== Insoluble extracellular matrix proteome of vehicle-treated mouse E0771 mammary tumours (1 to 209 of 419) ==

E0771 mouse mammary tumours from vehicle-treated mice, the controls in a doramapimod study, were extracted in sequence. Salt–detergent and then guanidine extractions came first. The residue that resisted both was solubilised with hydroxylamine, which cleaves cross-linked matrix, and that insoluble matrix fraction is shown here.

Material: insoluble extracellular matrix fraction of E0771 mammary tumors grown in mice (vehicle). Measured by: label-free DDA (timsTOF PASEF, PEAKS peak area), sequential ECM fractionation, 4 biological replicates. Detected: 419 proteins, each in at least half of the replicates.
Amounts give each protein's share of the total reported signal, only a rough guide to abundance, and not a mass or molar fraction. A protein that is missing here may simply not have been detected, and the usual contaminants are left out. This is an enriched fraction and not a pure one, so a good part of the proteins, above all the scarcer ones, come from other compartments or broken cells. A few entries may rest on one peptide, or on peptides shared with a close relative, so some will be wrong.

1. Col1a1; 410000 ppm, annotated in: secreted and extracellular space
2. Col3a1; 350000 ppm, annotated in: secreted and extracellular space
3. Col1a2; 130000 ppm, annotated in: secreted and extracellular space
4. Vim; 52000 ppm, annotated in: cytoplasm and cytoskeleton
5. Col4a1; 6000 ppm, annotated in: secreted and extracellular space
6. Plec; 5700 ppm, annotated in: cytoplasm and cytoskeleton
7. Lmna; 4200 ppm, annotated in: nucleus and nucleoplasm
8. Col4a2; 3600 ppm, annotated in: secreted and extracellular space
9. Hbb-b1; 2900 ppm
10. Gapdh; 2000 ppm, annotated in: cytoplasm and cytosol
11. Col6a1; 1500 ppm, annotated in: secreted and extracellular space
12. Col6a2; 1400 ppm, annotated in: secreted and extracellular space
13. Lamc1; 1400 ppm, annotated in: secreted and extracellular space
14. H4c1; 1000 ppm, annotated in: nucleus and chromosome
15. Fn1; 910 ppm, annotated in: secreted and extracellular space
16. Fgg; 900 ppm, annotated in: secreted
17. Col5a2; 830 ppm, annotated in: secreted and extracellular space
18. Rps11; 820 ppm, annotated in: cytoplasm and nucleus
19. Hspg2; 800 ppm, annotated in: secreted and extracellular space
20. Serpinh1; 760 ppm, annotated in: endoplasmic reticulum
21. Ssr1; 660 ppm, annotated in: endoplasmic reticulum
22. Col5a1; 650 ppm, annotated in: secreted and extracellular space
23. Lmnb1; 580 ppm, annotated in: nucleus
24. Rpl7a; 580 ppm, annotated in: cytoplasm
25. Fgb; 570 ppm, annotated in: secreted
26. Hspa8; 520 ppm, annotated in: cytoplasm and melanosome
27. Rpl13; 510 ppm, annotated in: cytoplasm
28. Hnrnpf; 470 ppm, annotated in: nucleus and nucleoplasm
29. Rpl4; 440 ppm, annotated in: cytoplasm
30. Fbn1; 430 ppm, annotated in: secreted and extracellular space
31. Vdac1; 410 ppm, annotated in: mitochondrion and cell membrane
32. Hnrnpa3; 400 ppm, annotated in: nucleus
33. Fga; 400 ppm, annotated in: secreted
34. Eef1a1; 370 ppm, annotated in: cytoplasm and nucleus
35. Rps8; 330 ppm, annotated in: cytoplasm and membrane
36. Tubb5; 320 ppm, annotated in: cytoplasm and cytoskeleton
37. Hnrnpk; 310 ppm, annotated in: cytoplasm and nucleus
38. Rpl3; 310 ppm, annotated in: nucleus and nucleolus
39. Nid1; 300 ppm, annotated in: secreted and extracellular space
40. Hspa5; 300 ppm, annotated in: endoplasmic reticulum and melanosome
41. Immt; 290 ppm, annotated in: mitochondrion
42. Flnc; 290 ppm, annotated in: cytoplasm and membrane
43. Hnrnpm; 280 ppm, annotated in: nucleus
44. Tpr; 280 ppm, annotated in: nucleus and nuclear pore complex
45. Rpl32; 280 ppm, annotated in: cytoplasm
46. Rpl27a; 270 ppm, annotated in: cytoplasm
47. Rpl8; 270 ppm, annotated in: cytoplasm
48. Rpl18; 240 ppm, annotated in: cytoplasm and cytosol
49. Myh9; 230 ppm, annotated in: cytoplasm and cytoskeleton
50. Rpl21; 220 ppm, annotated in: cytoplasm and cytosol
51. Rps6; 220 ppm, annotated in: cytoplasm and nucleus
52. Sfpq; 220 ppm, annotated in: nucleus and cytoplasm
53. Hnrnpu; 210 ppm, annotated in: nucleus and chromosome
54. H2bc3; 210 ppm, annotated in: nucleus and chromosome
55. Tgm2; 210 ppm, annotated in: cytoplasm and cytosol
56. Rps27a; 200 ppm, annotated in: cytoplasm and nucleus
57. Rpl6; 190 ppm, annotated in: cytoplasm and cytosol
58. Lamb1; 190 ppm, annotated in: secreted and extracellular space
59. Hnrnpa2b1; 190 ppm, annotated in: nucleus and nucleoplasm
60. Tubb4b; 180 ppm, annotated in: cytoplasm and cytoskeleton
61. Rpl15; 180 ppm, annotated in: cytoplasm
62. Cfl1; 180 ppm, annotated in: nucleus and cytoplasm
63. Col18a1; 170 ppm, annotated in: secreted and extracellular space
64. Rpl14; 170 ppm, annotated in: cytoplasm
65. Rpl24; 160 ppm, annotated in: cytoplasm
66. Ckap4; 160 ppm, annotated in: endoplasmic reticulum and cell membrane
67. Lama5; 160 ppm, annotated in: secreted and extracellular space
68. Pabpc1; 160 ppm, annotated in: cytoplasm and stress granule
69. Rpl34; 150 ppm, annotated in: cytoplasm and cytosol
70. H2-D1; 140 ppm, seen in 2 of 4, annotated in: membrane
71. Canx; 140 ppm, annotated in: endoplasmic reticulum and mitochondrion
72. Atp5f1a; 140 ppm, annotated in: mitochondrion and cell membrane
73. Nes; 140 ppm
74. Rpl18a; 140 ppm, annotated in: cytoplasm
75. Ncl; 140 ppm, annotated in: nucleus and nucleolus
76. Vdac2; 140 ppm, annotated in: mitochondrion and membrane
77. Srsf1; 130 ppm, annotated in: cytoplasm and nucleus
78. Rpl17; 130 ppm, annotated in: cytoplasm
79. Rps3; 130 ppm, annotated in: cytoplasm and nucleus
80. Nono; 130 ppm, annotated in: nucleus and nucleolus
81. Snrpd3; 130 ppm, annotated in: cytoplasm and cytosol
82. Rps2; 130 ppm, annotated in: cytoplasm and nucleus
83. Pafah2; 130 ppm, seen in 2 of 4, annotated in: cytoplasm and membrane
84. Pcbp1; 120 ppm, annotated in: nucleus and cytoplasm
85. Rpl28; 120 ppm, annotated in: cytoplasm
86. Col4a3; 120 ppm, annotated in: secreted and extracellular space
87. Rpl7; 110 ppm, annotated in: cytoplasm
88. Hnrnpa1; 110 ppm, annotated in: nucleus and cytoplasm
89. Srsf3; 110 ppm, annotated in: nucleus and cytoplasm
90. Rpl23; 110 ppm, annotated in: cytoplasm
91. Cox5b; 110 ppm, annotated in: mitochondrion
92. Srsf7; 100 ppm, annotated in: nucleus and cytoplasm
93. Lgals1; 97 ppm, annotated in: secreted and extracellular space
94. Calu; 96 ppm, annotated in: endoplasmic reticulum and Golgi
95. Tra2b; 94 ppm, annotated in: nucleus
96. Phb1; 86 ppm, annotated in: mitochondrion and nucleus
97. Lmnb2; 85 ppm, annotated in: nucleus
98. Hspa9; 85 ppm, annotated in: mitochondrion and nucleus
99. Rps9; 81 ppm, annotated in: cytoplasm and nucleus
100. Cavin1; 80 ppm, annotated in: membrane and caveola
101. Rpl19; 79 ppm, annotated in: cytoplasm
102. Chchd3; 78 ppm, annotated in: mitochondrion and cytoplasm
103. Hnrnpl; 77 ppm, annotated in: nucleus and nucleoplasm
104. Rps16; 75 ppm, annotated in: cytoplasm and nucleus
105. Flna; 73 ppm, annotated in: cytoplasm and cell cortex
106. Hsp90ab1; 72 ppm, annotated in: cytoplasm and melanosome
107. Atad3a; 72 ppm, annotated in: mitochondrion
108. Rps4x; 68 ppm, annotated in: cytoplasm and nucleus
109. Vcp; 68 ppm, annotated in: cytoplasm and cytosol
110. Rpl10; 67 ppm, annotated in: cytoplasm
111. Snrpn; 62 ppm, annotated in: nucleus
112. Hnrnpc; 62 ppm, annotated in: nucleus
113. Phb2; 61 ppm, annotated in: mitochondrion and cytoplasm
114. Col16a1; 61 ppm, annotated in: secreted and extracellular space
115. Cox5a; 59 ppm, annotated in: mitochondrion
116. Ddx3x; 59 ppm, annotated in: cell membrane and nucleus
117. Rpl13a; 58 ppm, annotated in: cytoplasm
118. Srsf2; 56 ppm, seen in 3 of 4, annotated in: nucleus and nucleoplasm
119. Postn; 56 ppm, annotated in: Golgi and secreted
120. Lgals3; 56 ppm, annotated in: cytoplasm and nucleus
121. Khsrp; 55 ppm, annotated in: nucleus and cytoplasm
122. Pfn1; 54 ppm, annotated in: cytoplasm and cytoskeleton
123. Hbb-b2; 52 ppm, seen in 2 of 4
124. Rps24; 49 ppm, annotated in: cytoplasm and nucleus
125. Snrpd2; 49 ppm, annotated in: cytoplasm and cytosol
126. Emilin2; 49 ppm, annotated in: secreted and extracellular space
127. Rbmxl1; 48 ppm, annotated in: nucleus
128. Numa1; 48 ppm, annotated in: nucleus and nucleoplasm
129. Hnrnph2; 48 ppm, seen in 3 of 4, annotated in: nucleus and nucleoplasm
130. Chmp4b; 48 ppm, annotated in: cytoplasm and cytosol
131. Emd; 47 ppm, annotated in: nucleus
132. Rpsa; 46 ppm, annotated in: cell membrane and cytoplasm
133. Syncrip; 44 ppm, annotated in: nucleus and nucleoplasm
134. Matr3; 42 ppm, annotated in: nucleus
135. Fbl; 40 ppm, annotated in: nucleus and nucleolus
136. Prph; 38 ppm, seen in 3 of 4, annotated in: cytoplasm and cytoskeleton
137. Tubb6; 38 ppm, annotated in: cytoplasm and cytoskeleton
138. Srsf10; 36 ppm, annotated in: nucleus
139. Rpl36; 35 ppm, annotated in: cytoplasm and cytosol
140. Rpl9; 35 ppm, annotated in: cytoplasm
141. Rps26; 34 ppm, annotated in: cytoplasm and cytosol
142. Npm1; 34 ppm, annotated in: nucleus and nucleolus
143. Khdrbs1; 33 ppm, seen in 3 of 4, annotated in: nucleus and cytoplasm
144. Flnb; 32 ppm, annotated in: cytoplasm and cell cortex
145. Hnrnpa0; 32 ppm, annotated in: nucleus
146. Tra2a; 31 ppm, annotated in: nucleus
147. Hnrnph1; 31 ppm, annotated in: nucleus and nucleoplasm
148. Rpl36a; 29 ppm, annotated in: cytoplasm
149. Snrnp70; 29 ppm, seen in 3 of 4, annotated in: nucleus and nucleoplasm
150. Rps20; 29 ppm, seen in 3 of 4, annotated in: cytoplasm
151. Pdlim2; 29 ppm, annotated in: cytoplasm and cytoskeleton
152. S100a11; 27 ppm, seen in 3 of 4, annotated in: cytoplasm and nucleus
153. Pcbp2; 26 ppm, annotated in: nucleus and cytoplasm
154. Srsf6; 26 ppm, annotated in: nucleus
155. Tmpo; 26 ppm, annotated in: nucleus and chromosome
156. S100a9; 26 ppm, seen in 3 of 4, annotated in: secreted and cytoplasm
157. Rpl37a; 26 ppm, annotated in: cytoplasm
158. Luc7l2; 25 ppm, annotated in: nucleus and nucleoplasm
159. Nop56; 25 ppm, annotated in: nucleus and nucleolus
160. Map1b; 25 ppm, seen in 3 of 4, annotated in: cytoplasm and cytoskeleton
161. Rbm14; 24 ppm, seen in 3 of 4, annotated in: nucleus and nucleolus
162. Rpl27; 23 ppm, seen in 3 of 4, annotated in: cytoplasm and cytosol
163. Eif5a; 23 ppm, annotated in: cytoplasm and nucleus
164. Rps17; 22 ppm, seen in 3 of 4, annotated in: cytoplasm and nucleus
165. Rps18; 22 ppm, annotated in: cytoplasm
166. Rps21; 22 ppm, seen in 3 of 4, annotated in: cytoplasm and cytosol
167. Ddx5; 21 ppm, annotated in: nucleus and nucleolus
168. Tln1; 21 ppm, annotated in: cell projection and ruffle membrane
169. Snrpe; 20 ppm, annotated in: cytoplasm and cytosol
170. Vtn; 20 ppm, annotated in: secreted and extracellular space
171. Nup62; 19 ppm, seen in 3 of 4, annotated in: nucleus and nuclear pore complex
172. Tap2; 19 ppm, annotated in: endoplasmic reticulum
173. Hnrnpd; 19 ppm, annotated in: nucleus and cytoplasm
174. Uqcrh; 18 ppm, seen in 3 of 4, annotated in: mitochondrion
175. Hnrnpab; 18 ppm, annotated in: nucleus and cytoplasm
176. Tmed10; 18 ppm, annotated in: endoplasmic reticulum and Golgi
177. Rps25; 18 ppm, annotated in: cytoplasm
178. Rcn2; 17 ppm, annotated in: endoplasmic reticulum
179. Tubb3; 17 ppm, seen in 3 of 4, annotated in: cytoplasm and cytoskeleton
180. Vdac3; 16 ppm, annotated in: mitochondrion and membrane
181. Rpn1; 16 ppm, seen in 3 of 4, annotated in: endoplasmic reticulum
182. Dsp; 16 ppm, annotated in: cell junction and desmosome
183. Slc25a5; 16 ppm, seen in 3 of 4, annotated in: mitochondrion and membrane
184. U2af1; 15 ppm, seen in 3 of 4, annotated in: nucleus
185. Nup93; 15 ppm, seen in 3 of 4, annotated in: nucleus and nuclear pore complex
186. Nop58; 15 ppm, seen in 3 of 4, annotated in: nucleus and nucleolus
187. Rps28; 14 ppm, annotated in: cytoplasm and cytosol
188. Anxa7; 14 ppm
189. Phgdh; 14 ppm, seen in 3 of 4
190. Grn; 14 ppm, seen in 3 of 4, annotated in: secreted and lysosome
191. Rpl29; 13 ppm, seen in 3 of 4, annotated in: cytoplasm
192. Nsfl1c; 13 ppm, seen in 3 of 4, annotated in: nucleus and Golgi
193. Nup35; 13 ppm, seen in 3 of 4, annotated in: nucleus and nuclear pore complex
194. Hnrnpul2; 13 ppm, annotated in: nucleus
195. Col4a4; 13 ppm, seen in 2 of 4, annotated in: secreted and extracellular space
196. Eif6; 13 ppm, seen in 3 of 4, annotated in: cytoplasm and nucleus
197. U2af2; 12 ppm, seen in 3 of 4, annotated in: nucleus
198. Rpl11; 12 ppm, annotated in: nucleus and nucleolus
199. Rplp0; 12 ppm, seen in 3 of 4, annotated in: nucleus and cytoplasm
200. Stat1; 12 ppm, seen in 3 of 4, annotated in: cytoplasm and nucleus
201. Cpsf6; 12 ppm, seen in 3 of 4, annotated in: nucleus and nucleoplasm
202. Rps14; 12 ppm, seen in 3 of 4, annotated in: cytoplasm and nucleus
203. Fus; 12 ppm, annotated in: nucleus
204. Rps13; 12 ppm, annotated in: cytoplasm and nucleus
205. Sting1; 11 ppm, seen in 3 of 4, annotated in: endoplasmic reticulum and cytoplasm
206. Snrpc; 11 ppm, seen in 3 of 4, annotated in: nucleus
207. Lman1; 11 ppm, annotated in: endoplasmic reticulum and Golgi
208. Ptges3; 11 ppm, seen in 3 of 4, annotated in: cytoplasm
209. Ecm1; 11 ppm, seen in 3 of 4, annotated in: secreted and extracellular space

Collagen I and III chains make up most of the signal, as expected for heavily cross-linked fibrillar matrix. Smaller amounts of collagen IV, VI and V, laminin gamma-1, perlecan and fibrillin-1 are also present. Residual vimentin, lamins and ribosomal proteins show that some insoluble cellular material carries through.